# Dlst (Dihydrolipoyllysine-residue succinyltransferase component of 2-oxoglutarate dehydrogenase complex, mitochondrial) in Rattus norvegicus [Q01205]

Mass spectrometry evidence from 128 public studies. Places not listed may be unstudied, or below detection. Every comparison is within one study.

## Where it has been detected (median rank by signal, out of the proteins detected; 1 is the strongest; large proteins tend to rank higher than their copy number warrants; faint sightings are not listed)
- left ventricle	rank 67 of 5400 (1 study)
- atrial cardiomyocytes	rank 61 of 4400 (1 study)
- kidney	rank 70 of 4000 (6 studies, 36 to 120)
- Sertoli cells	rank 82 of 4400 (1 study)
- right atrium	rank 95 of 5700 (1 study)
- left atrium	rank 97 of 5600 (1 study)
- intestinal fluid	rank 33 of 480 (1 study)
- right ventricle	rank 110 of 3200 (2 studies, 96 to 120)
- kidney tubules	rank 150 of 5900 (1 study)
- heart left ventricle	rank 110 of 3000 (6 studies, 36 to 290)
- heart	rank 95 of 2100 (13 studies, middle half 79 to 130)
- glomerulus	rank 190 of 6200 (1 study)
- skeletal muscle	rank 140 of 2600 (2 studies, 110 to 160)
- muscle	rank 110 of 1400 (1 study)
- heart ventricle	rank 140 of 2100 (1 study)
- plantaris muscle	rank 120 of 1100 (1 study)
- spinal cord	rank 270 of 5500 (4 studies, 160 to 450)
- submandibular gland	rank 260 of 4700 (1 study)
- brain	rank 240 of 3200 (9 studies, middle half 150 to 360)
- oligodendrocyte precursor cells	rank 260 of 3400 (1 study)
- trigeminal ganglion	rank 320 of 4800 (1 study)
- NR8383 cells	rank 280 of 3700 (2 studies, 220 to 340)
- liver	rank 260 of 3000 (14 studies, middle half 200 to 320)
- frontal cortex	rank 380 of 5800 (2 studies, 330 to 430)
- neocortex	rank 280 of 3300 (1 study)
- bone marrow mesenchymal stromal cells	rank 480 of 7300 (1 study)
- lung	rank 410 of 5100 (3 studies, 410 to 420)
- spinal dorsal horn	rank 250 of 1700 (1 study)
- cardiomyocytes	rank 360 of 3500 (4 studies, 180 to 630)
- NR8383 macrophages	rank 220 of 1300 (1 study)
- hippocampus	rank 390 of 4000 (11 studies, middle half 290 to 480)
- liver microtissues	rank 190 of 880 (1 study)
- nucleus accumbens	rank 530 of 5900 (2 studies, 250 to 810)
- testis	rank 380 of 3000 (4 studies, 220 to 520)
- tibialis anterior muscle	rank 180 of 640 (1 study)
- spleen	rank 400 of 2600 (1 study)
- cortical neurons	rank 460 of 3300 (2 studies, 160 to 750)
- medial prefrontal cortex	rank 540 of 4500 (1 study)
- medial amygdala	rank 540 of 4500 (1 study)
- ependymal cells	rank 280 of 1100 (1 study)
- gastrocnemius muscle	rank 170 of 400 (1 study)
- cerebral cortex	rank 550 of 3900 (1 study)
- primary hepatocytes	rank 410 of 2200 (1 study)
- spermatocytes	rank 580 of 4300 (1 study)
- spermatids	rank 580 of 4200 (1 study)
- lateral septum	rank 610 of 3800 (1 study)
- visual cortex	rank 450 of 1900 (1 study)
- prostate	rank 650 of 3900 (1 study)
- R28 cells	rank 710 of 4200 (1 study)
- cultured neuronal cells	rank 890 of 6300 (1 study)
- C6 cells	rank 400 of 1100 (2 studies, 320 to 470)
- neurointermediate lobe of pituitary	rank 1100 of 7400 (2 studies, 1000 to 1100)
- colon	rank 580 of 1800 (1 study)
- cardiac fibroblasts	rank 750 of 2800 (1 study)
- INS-1 cells	rank 1100 of 5000 (1 study)
- biotube graft	rank 650 of 1600 (1 study)
- INS-1 832/13 cells	rank 930 of 3200 (1 study)
- astrocytes	rank 1000 of 3700 (1 study)
- thymus	rank 1100 of 3800 (1 study)
- cardiomyocyte-neuron co-culture	rank 850 of 2500 (1 study)
- cerebrospinal fluid	rank 540 of 990 (1 study)
- cochlea	rank 840 of 2000 (1 study)
- INS-1E cells	rank 1500 of 6300 (2 studies, 1400 to 1600)
- primitive heart tube	rank 1700 of 7100 (1 study)
- blood	rank 790 of 1400 (1 study)
- PC12 cells	rank 1400 of 3700 (2 studies, 750 to 2000)
- RCS cells	rank 1400 of 3400 (1 study)
- ovary	rank 1300 of 2400 (1 study)
- heart primordium	rank 2300 of 7200 (1 study)
- cerebellum molecular layer	rank 2400 of 5100 (1 study)
- cerebellar white matter	rank 2400 of 4900 (1 study)

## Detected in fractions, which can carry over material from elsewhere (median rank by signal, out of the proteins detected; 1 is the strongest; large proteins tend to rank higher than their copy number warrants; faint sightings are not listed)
- liver, microsomes	rank 150 of 5400 (1 study)
- kidney, mitochondria	rank 85 of 810 (1 study)
- frontal cortex, synaptosomes	rank 270 of 6700 (1 study)
- hippocampus, synaptosomes	rank 150 of 2100 (1 study)
- right ventricle, mitochondria	rank 180 of 2500 (1 study)
- striatum, membranes	rank 200 of 2400 (1 study)
- heart, mitochondria	rank 120 of 790 (1 study)
- prefrontal cortex, synaptosomes	rank 200 of 1800 (1 study)
- cultured neurons, membranes	rank 280 of 2300 (1 study)
- juxtamedullary renal cortex, depleted of abundant proteins	rank 240 of 1500 (1 study)
- INS-1E cells, membranes	rank 650 of 9300 (1 study)
- outer renal cortex, depleted of abundant proteins	rank 270 of 1500 (1 study)
- brain, synaptic vesicles	rank 390 of 2300 (2 studies, 300 to 480)
- cardiomyocytes, membranes and myofilaments	rank 340 of 1500 (1 study)
- hippocampus, synaptoneurosomes	rank 560 of 3800 (1 study)
- L6 myoblasts, membranes	rank 1300 of 6200 (1 study)
- INS-1E cells, nucleus	rank 1600 of 9300 (1 study)

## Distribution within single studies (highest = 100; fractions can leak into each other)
- left ventricle 100, right ventricle 73, right atrium 51, left atrium 47
- heart 100, kidney 42, skeletal muscle 36, liver 27, down to testis 5
- kidney 100, skeletal muscle 54, lung 14, testis 13
- kidney 100, liver 56, brain 49, testis 19
- fractions of INS-1E cells: membranes 100, nucleus 47, whole 35, cytoplasm 1

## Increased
- angiotumoroid (tumor cells plus microvascular fragments) vs microvascular fragment spheroid — angiotumoroids of primary rat breast tumor cells co-cultured with adipose-derived microvascular fragments in low-attachment culture vs spheroids of rat adipose-derived microvascular fragments grown in low-attachment culture — 1.7-fold (n=4)
- 7-day myotubes vs undifferentiated myoblasts — membrane-enriched fraction of rat L6 myoblast cell line differentiated into myotubes — 1.4-fold (n=3)

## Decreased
- ATG5 knockout vs wild type — rat PC12 cells (total cell lysate) — 1.9-fold (n=3)

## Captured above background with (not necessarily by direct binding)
- AKAP2 immunoprecipitation vs control IgG — anti-AKAP2 immunoprecipitations from primary rat cardiac fibroblasts — 37-fold (n=3)

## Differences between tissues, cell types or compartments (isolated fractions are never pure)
- synaptic vesicle fraction vs synaptosome fraction — Rattus norvegicus brain — 3-fold lower (n=3)
- cardiac fibroblasts vs cardiomyocytes — Rattus norvegicus — 2-fold lower (n=3)
- defect callus with scaffold vs contralateral bone, diabetic rats, 21 days — femoral bone tissue of rats — 1.6-fold higher (n=4)
- cytoplasm vs total lysate — Rattus norvegicus INS-1E cells — 62-fold lower (n=3)
- membrane fraction vs total lysate — Rattus norvegicus INS-1E cells — 2.4-fold higher (n=3)
- kidney vs lung — Rattus norvegicus — 8.5-fold higher (n=8, technical repeats)
- kidney vs liver — Rattus norvegicus — 1.6-fold higher (n=3)
- tubules vs glomeruli, after ex vivo perifusion — Rattus norvegicus — 1.7-fold higher (n=3)
- left atrium vs left ventricle — heart tissue of rats — 2.1-fold lower (n=3)
- lung vs kidney — Rattus norvegicus — 7.8-fold lower (n=4)
- skeletal muscle vs liver, both fresh frozen — Rattus norvegicus — 1.9-fold higher (n=4)
- skeletal muscle vs heart — Rattus norvegicus — 2.3-fold lower (n=8, technical repeats)
- leg muscle vs kidney — Rattus norvegicus — 1.7-fold lower (n=4)
- testis vs liver, both fresh frozen — Rattus norvegicus — 3.7-fold lower (n=4)
- testis vs kidney — Rattus norvegicus — 7.2-fold lower (n=4)
- testis vs liver — Rattus norvegicus — 2.8-fold lower (n=3)